**Gallus gallus ABRACL, Costars family protein ABRACL [F1NZC1]**

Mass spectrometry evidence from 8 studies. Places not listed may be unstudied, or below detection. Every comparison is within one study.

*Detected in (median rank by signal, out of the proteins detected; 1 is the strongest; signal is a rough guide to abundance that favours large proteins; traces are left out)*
- chondrogenic micromass culture — #1500 of 5900 (1 study)
- brain — #1900 of 6300 (1 study)
- liver — #2000 of 5300 (1 study)
- midbrain — #2100 of 5800 (1 study)
- embryonic fibroblasts — #1400 of 2300 (1 study)
- DT40 cells — #2400 of 4100 (1 study)
- bursa of Fabricius (Gallus gallus with Reticuloendotheliosis virus) — #3600 of 5600 (1 study)

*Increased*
- chondrogenic micromass cultures from chicken embryonic limb bud chondroprogenitor cells | day 6 vs day 1 of chondrogenic culture | 1.5-fold (n=3)

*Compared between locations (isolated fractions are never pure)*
- Gallus gallus embryo cells | migrasomes (collagen) vs cell body | 1.6-fold lower (n=3)
- Gallus gallus embryo cells | migrasomes (trypsin) vs cell body | 2.4-fold lower (n=2)